## Protein content of human UPMM2 uveal melanoma cells expressing a scrambled control shRNA (1 to 426 of 2986)

UPMM2 is a patient-derived human uveal melanoma cell line. These cells carry a lentivirally delivered scrambled shRNA, selected with puromycin, and serve as the control for knockdowns of the histone deacetylases HDAC4 and HDAC5. Whole-cell lysates were measured by label-free mass spectrometry.

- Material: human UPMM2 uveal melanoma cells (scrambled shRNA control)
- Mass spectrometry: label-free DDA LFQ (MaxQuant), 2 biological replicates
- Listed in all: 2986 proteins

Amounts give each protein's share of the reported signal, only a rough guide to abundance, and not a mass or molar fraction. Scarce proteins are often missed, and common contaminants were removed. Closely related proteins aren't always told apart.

1. ACTG1: 28000 ppm
2. GAPDH: 23000 ppm
3. ENO1: 23000 ppm
4. ALDOA: 20000 ppm
5. MYH9: 17000 ppm
6. PKM: 17000 ppm
7. HSPA8: 15000 ppm
8. TUBB: 15000 ppm
9. ACTN4: 14000 ppm
10. TUBA1B: 14000 ppm
11. PGK1: 14000 ppm
12. HSP90AB1: 12000 ppm
13. HSPD1: 12000 ppm
14. SPTAN1: 11000 ppm
15. FLNA: 11000 ppm
16. HSPA5: 10000 ppm
17. ANXA5: 10000 ppm
18. LMNA: 9600 ppm
19. FASN: 9300 ppm
20. SPTBN1: 8900 ppm
21. HSP90AA1: 8500 ppm
22. PRKDC: 8200 ppm
23. EEF2: 7900 ppm
24. EEF1A1/EEF1A1P5: 7600 ppm
25. PDIA3: 7400 ppm
26. CLTC: 7100 ppm
27. TKT: 7100 ppm
28. LDHA: 6800 ppm
29. ANXA2/ANXA2P2: 6600 ppm
30. DYNC1H1: 6500 ppm
31. MSN: 6400 ppm
32. ATP5F1A: 6000 ppm
33. YWHAZ: 6000 ppm
34. TPI1: 5900 ppm
35. ACTN1: 5700 ppm
36. HSP90B1: 5600 ppm
37. ATP5F1B: 5100 ppm
38. ATP1A1: 4900 ppm
39. P4HB: 4800 ppm
40. PLEC: 4700 ppm
41. GPI: 4700 ppm
42. VCP: 4600 ppm
43. IQGAP1: 4600 ppm
44. HSPA9: 4500 ppm
45. CSPG4: 4500 ppm
46. TLN1: 4500 ppm
47. MDH2: 4300 ppm
48. GANAB: 4100 ppm
49. UBA1: 3900 ppm
50. LDHB: 3800 ppm
51. HSPA1B/HSPA1A: 3700 ppm
52. PPIA: 3500 ppm
53. CAND1: 3300 ppm
54. VAT1: 3200 ppm
55. TUFM: 3200 ppm
56. HSPA4: 3100 ppm
57. LRPPRC: 3100 ppm
58. HADHA: 3000 ppm
59. PGAM1: 2800 ppm
60. EPRS1: 2800 ppm
61. MYH10: 2700 ppm
62. EPB41L3: 2700 ppm
63. ACLY: 2700 ppm
64. NNT: 2600 ppm
65. AHNAK: 2600 ppm
66. SLC25A5: 2500 ppm
67. EEF1G: 2500 ppm
68. ATIC: 2500 ppm
69. STIP1: 2400 ppm
70. HSPA2: 2400 ppm
71. NCL: 2400 ppm
72. CALR: 2300 ppm
73. IDH1: 2300 ppm
74. KPNB1: 2300 ppm
75. FLNB: 2300 ppm
76. HK1: 2300 ppm
77. TUBB4B: 2300 ppm
78. LONP1: 2300 ppm
79. SND1: 2200 ppm
80. RPS27A: 2200 ppm
81. ACO2: 2200 ppm
82. RRBP1: 2100 ppm
83. ANXA6: 2100 ppm
84. CANX: 2100 ppm
85. PYGL: 2100 ppm
86. VDAC1: 2000 ppm
87. SLC3A2: 2000 ppm
88. CRYAB: 2000 ppm
89. MAP4: 2000 ppm
90. RPN1: 2000 ppm
91. XRCC5: 1900 ppm
92. H2BC4/H2BC12/H2BC12L: 1900 ppm
93. PYGB: 1900 ppm
94. AHCY: 1900 ppm
95. HSPB1: 1900 ppm
96. SLC25A13: 1800 ppm
97. VARS1: 1800 ppm
98. WARS1: 1800 ppm
99. MTHFD1: 1800 ppm
100. CD44: 1700 ppm
101. CAP1: 1700 ppm
102. TRAP1: 1700 ppm
103. VIM: 1600 ppm
104. GARS1: 1600 ppm
105. NME1-NME2: 1600 ppm
106. SERPINH1: 1600 ppm
107. HNRNPK: 1500 ppm
108. IARS1: 1500 ppm
109. ITGAV: 1500 ppm
110. RPSA: 1500 ppm
111. WDR1: 1500 ppm
112. MYO5A: 1500 ppm
113. HDLBP: 1500 ppm
114. H4C1: 1500 ppm
115. PDIA4: 1400 ppm
116. TPM3: 1400 ppm
117. FLNC: 1400 ppm
118. COPA: 1400 ppm
119. IMMT: 1400 ppm
120. HNRNPA1/HNRNPA1L3: 1400 ppm
121. XRCC6: 1400 ppm
122. PDIA6: 1400 ppm
123. ALDH1B1: 1400 ppm
124. ACTC1/ACTG2/ACTA1/…: 1300 ppm
125. HNRNPA2B1: 1300 ppm
126. MVP: 1300 ppm
127. EIF4A1: 1300 ppm
128. MDH1: 1300 ppm
129. CS: 1300 ppm
130. UQCRC2: 1300 ppm
131. TRIM28: 1300 ppm
132. FSCN1: 1300 ppm
133. AARS1: 1300 ppm
134. MARS1: 1300 ppm
135. LARS1: 1300 ppm
136. PHB2: 1300 ppm
137. MCAM: 1200 ppm
138. UQCRC1: 1200 ppm
139. UGGT1: 1200 ppm
140. FKBP4: 1200 ppm
141. KIF5B: 1200 ppm
142. VDAC2: 1200 ppm
143. PEBP1: 1200 ppm
144. NPM1: 1200 ppm
145. GART: 1200 ppm
146. HNRNPU: 1100 ppm
147. RPS3: 1100 ppm
148. CFL1: 1100 ppm
149. GCN1: 1100 ppm
150. GDI2: 1100 ppm
151. CTSD: 1100 ppm
152. RAN: 1100 ppm
153. YWHAE: 1100 ppm
154. PAICS: 1100 ppm
155. HADHB: 1100 ppm
156. CTTN: 1100 ppm
157. ALDOC: 1100 ppm
158. LIMA1: 1100 ppm
159. PFN1: 1100 ppm
160. CAD: 1100 ppm
161. AIFM1: 1100 ppm
162. RPN2: 1100 ppm
163. ATP2A2: 1100 ppm
164. PFKP: 1000 ppm
165. PHB1: 1000 ppm
166. EEF1D: 1000 ppm
167. GLUD1: 1000 ppm
168. TUBB2A: 1000 ppm
169. ACADVL: 1000 ppm
170. HYOU1: 1000 ppm
171. PARP1: 980 ppm
172. PTBP1: 970 ppm
173. IARS2: 970 ppm
174. USO1: 960 ppm
175. PPIB: 960 ppm
176. EIF3A: 950 ppm
177. ILF3: 950 ppm
178. COPG1: 950 ppm
179. SFPQ: 940 ppm
180. RPS3A: 940 ppm
181. PARK7: 930 ppm
182. CORO1C: 930 ppm
183. ENO3: 920 ppm
184. RARS1: 920 ppm
185. RPL4: 920 ppm
186. ITGB5: 920 ppm
187. COPB1: 920 ppm
188. HUWE1: 910 ppm
189. KTN1: 910 ppm
190. SLC25A3: 900 ppm
191. TXNDC5: 890 ppm
192. DARS1: 880 ppm
193. CCT3: 880 ppm
194. VCL: 880 ppm
195. CBR1: 870 ppm
196. RPLP0/RPLP0P6: 870 ppm
197. PA2G4: 860 ppm
198. SHMT2: 860 ppm
199. NPEPPS: 860 ppm
200. PPP2R1A: 860 ppm
201. PSMD2: 850 ppm
202. TARS1: 850 ppm
203. NARS1: 840 ppm
204. ERP44: 840 ppm
205. KHSRP: 840 ppm
206. CCT2: 840 ppm
207. YARS1: 820 ppm
208. USP5: 820 ppm
209. UBR4: 810 ppm
210. OGDH: 800 ppm
211. GOT2: 800 ppm
212. CKAP4: 800 ppm
213. HNRNPM: 800 ppm
214. MIF: 790 ppm
215. MYO1C: 790 ppm
216. DDX39B: 790 ppm
217. DHX9: 770 ppm
218. CTNNA1: 770 ppm
219. HNRNPD: 770 ppm
220. RACK1: 770 ppm
221. TUBB8: 760 ppm
222. CCT6A: 760 ppm
223. LGALS1: 750 ppm
224. PHGDH: 750 ppm
225. PCBP1: 740 ppm
226. AFG3L2: 740 ppm
227. HSPE1: 740 ppm
228. PFKL: 730 ppm
229. H2AC14/H2AC12/H2AC11/…: 720 ppm
230. FLII: 720 ppm
231. DDB1: 720 ppm
232. ACTR3: 720 ppm
233. RPS4X: 720 ppm
234. PGM1: 710 ppm
235. QARS1: 710 ppm
236. PFAS: 710 ppm
237. PRDX3: 700 ppm
238. CCT8: 700 ppm
239. DLD: 700 ppm
240. HNRNPL: 700 ppm
241. LRP1: 700 ppm
242. NONO: 670 ppm
243. PRKCSH: 670 ppm
244. COPB2: 670 ppm
245. SORD: 660 ppm
246. UBA2: 660 ppm
247. P4HA1: 660 ppm
248. HSPH1: 650 ppm
249. IPO5: 650 ppm
250. TCP1: 640 ppm
251. DCTN1: 640 ppm
252. PSMD1: 640 ppm
253. TPR: 630 ppm
254. P2RX7: 630 ppm
255. PEPD: 630 ppm
256. SNRNP200: 630 ppm
257. RPL7A: 630 ppm
258. SMS: 620 ppm
259. LAP3: 620 ppm
260. POR: 620 ppm
261. ACSL3: 620 ppm
262. SEPTIN7: 620 ppm
263. QDPR: 620 ppm
264. SEPTIN9: 610 ppm
265. ATP6V1A: 610 ppm
266. HNRNPA3: 610 ppm
267. RPL10A: 610 ppm
268. CCT4: 600 ppm
269. ATP1B1: 600 ppm
270. NOMO2/NOMO3: 600 ppm
271. CLIC1: 590 ppm
272. SEPTIN2: 590 ppm
273. PFKM: 590 ppm
274. DDOST: 590 ppm
275. RPL5: 580 ppm
276. PABPC1: 580 ppm
277. RNPEP: 580 ppm
278. QPRT: 580 ppm
279. CCT7: 580 ppm
280. PLIN3: 570 ppm
281. RPS5: 570 ppm
282. ICAM1: 570 ppm
283. ASAP1: 560 ppm
284. SDHA: 560 ppm
285. RPL7: 560 ppm
286. AP2B1: 550 ppm
287. GSN: 550 ppm
288. ACAT1: 550 ppm
289. CNDP2: 550 ppm
290. EIF2S3/EIF2S3B: 550 ppm
291. PLS3: 550 ppm
292. XPO1: 540 ppm
293. ECH1: 540 ppm
294. DDX17: 540 ppm
295. EIF4G1: 530 ppm
296. H3C15: 530 ppm
297. SSB: 520 ppm
298. COLGALT1: 520 ppm
299. LMAN1: 520 ppm
300. DNAJC13: 520 ppm
301. IGF2R: 510 ppm
302. GSTP1: 510 ppm
303. UGP2: 510 ppm
304. IMPDH2: 510 ppm
305. CAPZA1: 510 ppm
306. YWHAG: 510 ppm
307. CSE1L: 510 ppm
308. ME2: 500 ppm
309. AK2: 500 ppm
310. PALLD: 500 ppm
311. EIF5B: 500 ppm
312. EML2: 500 ppm
313. ST13/ST13P5/ST13P4: 500 ppm
314. OXCT1: 490 ppm
315. ANXA4: 490 ppm
316. PGD: 490 ppm
317. PRDX6: 490 ppm
318. TYRP1: 490 ppm
319. CCT5: 480 ppm
320. NT5DC3: 480 ppm
321. ERP29: 480 ppm
322. PAK2: 480 ppm
323. LETM1: 470 ppm
324. RPS2: 470 ppm
325. DDX1: 470 ppm
326. RPL12: 470 ppm
327. TALDO1: 470 ppm
328. CTNNB1: 460 ppm
329. RUVBL1: 460 ppm
330. CYFIP1: 460 ppm
331. CYB5R3: 460 ppm
332. PRDX2: 460 ppm
333. ITGB1: 460 ppm
334. OPA1: 450 ppm
335. EIF3C/EIF3CL: 450 ppm
336. GSS: 450 ppm
337. GRHPR: 450 ppm
338. SOD1: 450 ppm
339. RUVBL2: 450 ppm
340. ALDH18A1: 450 ppm
341. ESYT1: 450 ppm
342. PSMA1: 450 ppm
343. NDUFS1: 450 ppm
344. PLOD3: 450 ppm
345. ANK2: 450 ppm
346. GSTO1: 450 ppm
347. TUBB4A: 440 ppm
348. DLST: 440 ppm
349. ATP5PO: 440 ppm
350. TXNRD1: 440 ppm
351. ILF2: 440 ppm
352. FDXR: 440 ppm
353. HMGB1/HMGB1P1: 430 ppm
354. AKR1A1: 420 ppm
355. ETFA: 420 ppm
356. ACSL1: 420 ppm
357. ABCF1: 420 ppm
358. PPA1: 420 ppm
359. PSMC4: 420 ppm
360. DPP3: 420 ppm
361. RPL3: 420 ppm
362. CAPZB: 410 ppm
363. ACTR1A: 410 ppm
364. SEPTIN11: 410 ppm
365. APEX1: 410 ppm
366. PDCD6IP: 410 ppm
367. DOCK7: 410 ppm
368. SYNCRIP: 410 ppm
369. PDHA1: 400 ppm
370. YWHAB: 400 ppm
371. YWHAQ: 400 ppm
372. GFPT1: 400 ppm
373. APEH: 400 ppm
374. FERMT3: 400 ppm
375. PITRM1: 400 ppm
376. FH: 400 ppm
377. SF3B3: 400 ppm
378. ALDH4A1: 390 ppm
379. MATN2: 390 ppm
380. USP14: 390 ppm
381. HSD17B10: 390 ppm
382. CYC1: 390 ppm
383. DPYSL2: 390 ppm
384. RNH1: 390 ppm
385. ARCN1: 390 ppm
386. ARHGDIA: 390 ppm
387. ANP32B: 390 ppm
388. PRDX5: 380 ppm
389. MYH14: 380 ppm
390. PSMD11: 380 ppm
391. PSMD3: 380 ppm
392. ANXA11: 380 ppm
393. TFRC: 370 ppm
394. ALDH9A1: 370 ppm
395. MYO18A: 370 ppm
396. SUCLG2: 370 ppm
397. CAPN1: 370 ppm
398. DLAT: 370 ppm
399. FARSB: 370 ppm
400. SWAP70: 370 ppm
401. MRC2: 370 ppm
402. RPL13: 370 ppm
403. GNB1: 370 ppm
404. EFTUD2: 370 ppm
405. NEDD4L: 360 ppm
406. IPO7: 360 ppm
407. MMUT: 360 ppm
408. ACTB: 360 ppm
409. ATP1B3: 360 ppm
410. ALDH1L2: 360 ppm
411. ATP5PB: 350 ppm
412. MATR3: 350 ppm
413. RPS7: 350 ppm
414. EIF3B: 350 ppm
415. PLOD1: 350 ppm
416. SET: 350 ppm
417. VPS35: 350 ppm
418. EIF5A/EIF5AL1/EIF5A2: 350 ppm
419. FUBP1: 350 ppm
420. LRRC59: 350 ppm
421. GPD2: 350 ppm
422. RPL9: 350 ppm
423. MTCH2: 350 ppm
424. ISYNA1: 350 ppm
425. EEF1A2: 350 ppm
426. ATP6V1B2: 340 ppm

Glycolytic enzymes (GAPDH, enolase, aldolase A, pyruvate kinase, phosphoglycerate kinase) sit just below cytoplasmic actin at the top of the list. CSPG4, a cell-surface proteoglycan widely used as a melanoma marker, is also among the more abundant proteins.